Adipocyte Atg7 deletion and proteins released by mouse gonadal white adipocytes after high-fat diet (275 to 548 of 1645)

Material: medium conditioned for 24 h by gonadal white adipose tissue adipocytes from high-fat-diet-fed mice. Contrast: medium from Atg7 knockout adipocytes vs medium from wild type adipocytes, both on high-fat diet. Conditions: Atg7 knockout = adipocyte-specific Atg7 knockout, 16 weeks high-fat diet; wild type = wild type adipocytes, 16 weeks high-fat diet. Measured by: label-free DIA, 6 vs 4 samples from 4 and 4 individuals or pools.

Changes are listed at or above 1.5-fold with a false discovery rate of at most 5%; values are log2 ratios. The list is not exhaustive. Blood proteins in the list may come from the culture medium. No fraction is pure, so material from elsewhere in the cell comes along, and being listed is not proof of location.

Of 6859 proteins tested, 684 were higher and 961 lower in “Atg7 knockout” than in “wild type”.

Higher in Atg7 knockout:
Tpp1 [O89023]: +1.1, q=0.01; Sphk1 [Q8CI15]: +1.1, q=0.02; Fam219a [A2ANP1]: +1.1, q=0.01; Ddhd1 [Q80YA3]: +1.1, q=0.02; Pgd [Q9DCD0]: +1.1, q=0.01; Rps23 [P62267]: +1.1, q=0.02; Tpm4 [Q6IRU2]: +1.1, q=0.01; Pgam1 [Q9DBJ1]: +1.1, q=0.01; Acot1 [O55137]: +1.1, q=0.03; Praf2 [Q9JIG8]: +1.1, q=0.01; Tmf1 [B9EKI3]: +1.1, q=0.01; Wdr91 [Q7TMQ7]: +1.1, q=0.009; Clta [O08585]: +1.1, q=0.02; Maoa [Q64133]: +1.1, q=0.01; Tcirg1 [Q9JHF5]: +1.1, q=0.003; Tnfaip2 [Q61333]: +1.1, q=0.02; Rack1 [P68040]: +1.1, q=0.008; Apba1 [B2RUJ5]: +1.1, q=0.01; Clspn [Q80YR7]: +1.1, q=0.03; Lsm14a [Q8K2F8]: +1.1, q=0.02; Eef1akmt4-Ece2 [P0DPD9]: +1.1, q=0.02; Cyfip2 [Q5SQX6]: +1.1, q=0.008; Setdb1 [O88974]: +1.1, q=0.02; Msr1 [P30204]: +1.1, q=0.005; Micall2 [Q3TN34]: +1.1, q=0.01; Adamts18 [Q4VC17]: +1.1, q=0.02; Sec16a [F6T8X6]: +1.1, q=0.02; Hvcn1 [Q3U2S8]: +1.1, q=0.008; Gusb [P12265]: +1.1, q=0.02; Msrb1 [Q9JLC3]: +1.1, q=0.04.
Hsd3b7 [Q9EQC1]: +1.1, q=0.03; Tcp11l1 [Q8BTG3]: +1.0, q=0.01; Rps27 [Q6ZWU9]: +1.0, q=0.03; Flnc [Q8VHX6]: +1.0, q=0.04; Gla [P51569]: +1.0, q=0.04; Loxl3 [E9Q0X7]: +1.0, q=0.04; Rpl27a [P14115]: +1.0, q=0.01; Acot11 [Q8VHQ9]: +1.0, q=0.02; Cap1 [P40124]: +1.0, q=0.03; Nt5dc1 [Q8C5P5]: +1.0, q=0.01; Yrdc [Q3U5F4]: +1.0, q=0.01; Shtn1 [Q8K2Q9]: +1.0, q=0.01; Snx4 [Q91YJ2]: +1.0, q=0.01; Hk1 [P17710]: +1.0, q=0.007; Gm11627 [A6PWP4]: +1.0, q=0.04; Renbp [P82343]: +1.0, q=0.01; Dlgap4 [B1AZP2]: +1.0, q=0.02; Nans [Q99J77]: +1.0, q=0.02; Farsb [Q9WUA2]: +1.0, q=0.01; Cog2 [Q921L5]: +1.0, q=0.02; Phospho1 [Q8R2H9]: +1.0, q=0.01; Rpl13 [P47963]: +1.0, q=0.03; Pctp [P53808]: +1.0, q=0.01; Atp6v1h [Q8BVE3]: +1.0, q=0.01; Sec23b [Q9D662]: +1.0, q=0.01; Cog3 [Q8CI04]: +1.0, q=0.01; Rpl13a [P19253]: +1.0, q=0.01; Prkcb [P68404]: +1.0, q=0.008; Rps4x [P62702]: +1.0, q=0.01; Uap1l1 [Q3TW96]: +1.0, q=0.02.
Klc3 [Q91W40]: +1.0, q=0.02; Igf2bp2 [Q5SF07]: +1.0, q=0.009; Serpinb6b [O08804]: +1.0, q=0.03; Nagk [Q9QZ08]: +1.0, q=0.02; Slc27a6 [E9Q9W4]: +1.0, q=0.04; Dynlrb1 [P62627]: +1.0, q=0.02; Ube2q2 [Q8K2Z8]: +1.0, q=0.01; Dock2 [Q8C3J5]: +1.0, q=0.007; Rpl34 [Q9D1R9]: +1.0, q=0.03; Pgk1 [P09411]: +1.0, q=0.03; Pbdc1 [Q9D0B6]: +1.0, q=0.01; Pfdn1 [Q9CWM4]: +1.0, q=0.02; Mvp [Q9EQK5]: +1.0, q=0.005; Hectd3 [Q3U487]: +1.0, q=0.01; Fbxo44 [Q8BK26]: +1.0, q=0.01; Akr1c6 [P70694]: +1.0, q=0.02; Mreg [Q6NVG5]: +1.0, q=0.02; Eif4ebp2 [P70445]: +1.0, q=0.02; Pms1 [Q8K119]: +1.0, q=0.01; Slitrk4 [Q810B8]: +1.0, q=0.05; Naaa [Q9D7V9]: +1.0, q=0.02; Ptpn1 [P35821]: +1.0, q=0.008; Ybx3 [Q9JKB3]: +1.0, q=0.02; Akap10 [O88845]: +1.0, q=0.008; Itgax [Q9QXH4]: +1.0, q=0.008; Gatad2a [Q8CHY6]: +1.0, q=0.02; Lypla1 [P97823]: +1.0, q=0.01; Lgals3 [P16110]: +1.0, q=0.01; Glrx [Q9QUH0]: +1.0, q=0.02; Bax [Q07813]: +1.0, q=0.009.
Wfs1 [P56695]: +0.9, q=0.03; Rbm20 [Q3UQS8]: +0.9, q=0.04; Togaram1 [Q6A070]: +0.9, q=0.02; Bet1l [O35153]: +0.9, q=0.03; Rpl28 [P41105]: +0.9, q=0.02; Cpox [P36552]: +0.9, q=0.02; Paox [Q8C0L6]: +0.9, q=0.02; Gde1 [Q9JL56]: +0.9, q=0.01; Ncf4 [P97369]: +0.9, q=0.01; Memo1 [Q91VH6]: +0.9, q=0.02; Tacc2 [Q9JJG0]: +0.9, q=0.01; Impdh1 [P50096]: +0.9, q=0.02; Eif2b4 [Q61749]: +0.9, q=0.01; Txnip [Q8BG60]: +0.9, q=0.02; Rps9 [Q6ZWN5]: +0.9, q=0.01; Rps13 [P62301]: +0.9, q=0.02; Adss1 [P28650]: +0.9, q=0.03; Rpl26 [P61255]: +0.9, q=0.02; Syngr1 [O55100]: +0.9, q=0.009; Pstpip1 [P97814]: +0.9, q=0.007; Spg21 [Q9CQC8]: +0.9, q=0.02; Rpl8 [P62918]: +0.9, q=0.04; Atp7a [Q64430]: +0.9, q=0.009; Bloc1s5 [Q8R015]: +0.9, q=0.01; Ubash3b [Q8BGG7]: +0.9, q=0.01; FAM120A [Q6A0A9]: +0.9, q=0.02; Ripk3 [Q9QZL0]: +0.9, q=0.004; Pygl [Q9ET01]: +0.9, q=0.02; Gpbp1l1 [Q6NZP2]: +0.9, q=0.04; Rps11 [P62281]: +0.9, q=0.02.
Washc2 [Q6PGL7]: +0.9, q=0.02; Dennd10 [Q9D8N2]: +0.9, q=0.01; Myo1f [P70248]: +0.9, q=0.008; Gripap1 [Q8VD04]: +0.9, q=0.009; Shmt1 [P50431]: +0.9, q=0.04; Pfdn2 [O70591]: +0.9, q=0.01; Flna [Q8BTM8]: +0.9, q=0.01; Rpl18 [P35980]: +0.9, q=0.02; Mtss1 [Q8R1S4]: +0.9, q=0.01; Bloc1s6 [Q9R0C0]: +0.9, q=0.03; Rpl23 [P62830]: +0.9, q=0.01; Wdr1 [O88342]: +0.9, q=0.01; Pld1 [Q9Z280]: +0.9, q=0.03; Bin2 [D3Z6Q9]: +0.9, q=0.02; Glb1 [P23780]: +0.9, q=0.01; Pgap1 [Q3UUQ7]: +0.9, q=0.02; Eras [Q7TN89]: +0.9, q=0.02.

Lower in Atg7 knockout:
Lgals3bp [Q07797]: -1.9, q=0.007; Fermt2 [Q8CIB5]: -1.9, q=0.005; C2 [P21180]: -1.9, q=0.04; Me1 [P06801]: -1.9, q=0.006; Golga1 [Q9CW79]: -1.9, q=0.004; Pecam1 [Q08481]: -1.9, q=0.01; Mmd [Q9CQY7]: -1.9, q=0.01; Tspan15 [F7BWT7]: -1.9, q=0.01; Cav1 [P49817]: -1.9, q=0.008; Lama4 [P97927]: -1.9, q=0.003; Adcy5 [P84309]: -1.9, q=0.02; Lamb2 [Q61292]: -1.9, q=0.006; Ttc7b [E9Q6P5]: -1.9, q=0.008.
Ca3 [P16015]: -1.9, q=0.04; Ephb2 [P54763]: -1.9, q=0.003; Rgma [Q6PCX7]: -1.9, q=0.009; Kirrel1 [Q80W68]: -1.9, q=0.005; Gstz1 [Q9WVL0]: -1.9, q=0.01; Asb6 [Q91ZU1]: -1.9, q=0.01; Dst [Q91ZU6]: -1.9, q=0.003; Slc6a13 [P31649]: -1.9, q=0.01; Cd1d1 [P11609]: -1.9, q=0.007; Mpp7 [Q8BVD5]: -1.9, q=0.003; Gpc4 [P51655]: -1.9, q=0.003; Slc5a3 [Q9JKZ2]: -1.9, q=0.009; Hspa12a [Q8K0U4]: -1.9, q=0.009.
Acp5 [Q05117]: -1.8, q=0.005; Rasa2 [P58069]: -1.8, q=0.02; Phlda3 [Q9WV95]: -1.8, q=0.02; Sdc4 [O35988]: -1.8, q=0.01; Crim1 [Q9JLL0]: -1.8, q=0.01; Gpc1 [Q9QZF2]: -1.8, q=0.006; Jup [Q02257]: -1.8, q=0.02; Ttyh2 [Q3TH73]: -1.8, q=0.04; Plau [P06869]: -1.8, q=0.003; Bcam [Q9R069]: -1.8, q=0.01; Gfi1 [P70338]: -1.8, q=0.02; Rufy2 [Q8R4C2]: -1.8, q=0.01; Pvalb [P32848]: -1.8, q=0.01.
Itga7 [Q61738]: -1.8, q=0.009; Bst2 [Q8R2Q8]: -1.8, q=0.01; Fzd4 [Q61088]: -1.8, q=0.01; Mmab [Q9D273]: -1.8, q=0.01; Tm2d1 [Q99MB3]: -1.8, q=0.04; Gimap4 [Q99JY3]: -1.8, q=0.02; Dtx2 [Q8R3P2]: -1.8, q=0.04; Lamc1 [P02468]: -1.8, q=0.005; Ctnnb1 [Q02248]: -1.8, q=0.01; Anxa8 [O35640]: -1.8, q=0.008; Ly6c1 [P0CW02]: -1.8, q=0.02; Amy1 [P00687]: -1.8, q=0.02; Ank1 [Q02357]: -1.8, q=0.003.
Fasn [P19096]: -1.8, q=0.02; Twsg1 [Q9EP52]: -1.8, q=0.01; C1ra [Q8CG16]: -1.8, q=0.04; Plcb4 [Q91UZ1]: -1.8, q=0.01; Dag1 [Q62165]: -1.8, q=0.004; Enpp5 [Q9EQG7]: -1.8, q=0.005; Chp1 [P61022]: -1.8, q=0.006; Esam [Q925F2]: -1.8, q=0.009; Nid1 [P10493]: -1.8, q=0.004; Tenm4 [Q3UHK6]: -1.8, q=0.004; Gnao1 [P18872]: -1.8, q=0.003; Homez [D3YV74]: -1.7, q=0.01; Ndufa11 [Q9D8B4]: -1.7, q=0.05.
Tgfbr3 [O88393]: -1.7, q=0.01; Cd81 [P35762]: -1.7, q=0.01; Rnaset2a [C0HKG5]: -1.7, q=0.006; Utrn [E9Q6R7]: -1.7, q=0.003; Igfbp6 [P47880]: -1.7, q=0.01; Kank3 [Q9Z1P7]: -1.7, q=0.02; Dysf [Q9ESD7]: -1.7, q=0.01; Fabp4 [P04117]: -1.7, q=0.008; Cdh13 [Q9WTR5]: -1.7, q=0.01; Adipoq [Q60994]: -1.7, q=0.01; Slc16a1 [P53986]: -1.7, q=0.005; Fas [P25446]: -1.7, q=0.008; Podxl [Q9R0M4]: -1.7, q=0.01.
H2-D1 [P01899]: -1.7, q=0.003; Utp18 [Q5SSI6]: -1.7, q=0.004; Sgsm2 [Q80U12]: -1.7, q=0.02; Ifnar2 [O35664]: -1.7, q=0.01; Gnas [P63094]: -1.7, q=0.004; Ptprd [Q64487]: -1.7, q=0.01; Bsg [P18572]: -1.7, q=0.005; Pvr [Q8K094]: -1.7, q=0.003; H2-K1 [P01901]: -1.7, q=0.003; Qsox1 [Q8BND5]: -1.7, q=0.04; Apoe [P08226]: -1.7, q=0.02; Bpgm [P15327]: -1.7, q=0.005; Rnase4 [Q9JJH1]: -1.7, q=0.01.
Cdh5 [P55284]: -1.7, q=0.01; Npr2 [Q6VVW5]: -1.7, q=0.05; Hycc2 [Q8C729]: -1.7, q=0.005; C1s1 [Q8CG14]: -1.7, q=0.01; Aox1 [O54754]: -1.7, q=0.02; Icam2 [P35330]: -1.7, q=0.006; Ptprm [P28828]: -1.7, q=0.02; Igsf8 [Q8R366]: -1.7, q=0.003; Plaat3 [Q8R3U1]: -1.6, q=0.008; Ptprb [B2RU80]: -1.6, q=0.03; Eppk1 [Q8R0W0]: -1.6, q=0.01; Adam10 [O35598]: -1.6, q=0.003; Nectin2 [P32507]: -1.6, q=0.005.
Efnb1 [P52795]: -1.6, q=0.005; Mre11 [Q61216]: -1.6, q=0.04; Itga1 [Q3V3R4]: -1.6, q=0.02; Cd99l2 [Q8BIF0]: -1.6, q=0.003; Ppip5k1 [A2ARP1]: -1.6, q=0.05; Tmem254 [P0DN89]: -1.6, q=0.02; Cwf19l1 [Q8CI33]: -1.6, q=0.04; Lamb1 [P02469]: -1.6, q=0.006; Pcdh1 [E0CXD4]: -1.6, q=0.04; Cycs [P62897]: -1.6, q=0.006; Abhd15 [Q5F2F2]: -1.6, q=0.01; Rnf103 [Q9R1W3]: -1.6, q=0.03; Aldh1l1 [Q8R0Y6]: -1.6, q=0.02.
Metrnl [Q8VE43]: -1.6, q=0.01; Sypl1 [O09117]: -1.6, q=0.003; Phf1 [Q9Z1B8]: -1.6, q=0.01; Megf6 [Q80V70]: -1.6, q=0.02; Jam2 [Q9JI59]: -1.6, q=0.008; Mustn1 [Q99JI1]: -1.6, q=0.03; Nrp2 [O35375]: -1.6, q=0.004; Rbp7 [Q9EPC5]: -1.6, q=0.009; Acsl6 [Q91WC3]: -1.6, q=0.03; C4b [P01029]: -1.6, q=0.02; Ablim1 [Q8K4G5]: -1.6, q=0.01; C1qtnf9 [Q4ZJN1]: -1.6, q=0.03; Cidec [P56198]: -1.6, q=0.01.
Skt [A2AQ25]: -1.6, q=0.03; Cth [Q8VCN5]: -1.6, q=0.008; Gpat3 [Q8C0N2]: -1.6, q=0.01; Gpihbp1 [Q9D1N2]: -1.6, q=0.02; Gnl2 [Q99LH1]: -1.6, q=0.01; Cd151 [O35566]: -1.6, q=0.02; Ca2 [P00920]: -1.6, q=0.009.